Title: B2R6F5 – Protein XRP2, Homo sapiens

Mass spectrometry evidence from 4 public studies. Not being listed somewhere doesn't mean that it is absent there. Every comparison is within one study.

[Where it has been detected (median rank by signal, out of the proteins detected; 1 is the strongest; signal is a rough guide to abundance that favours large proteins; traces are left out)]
  gingival fibroblasts (Homo sapiens with Human alphaherpesvirus 1) | rank 1500 of 5200 (1 study)
  coronary artery smooth muscle cells | rank 1900 of 3600 (2 studies, 1700 to 2100)
  T2 cells | rank 2900 of 4700 (1 study)

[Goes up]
  HSV-1 infection 36 h vs 0 h — human gingival fibroblasts cultured in vitro — 1.5× (n=3)
  HSV-1 infection 72 h vs 0 h — human gingival fibroblasts cultured in vitro — 1.6× (n=3)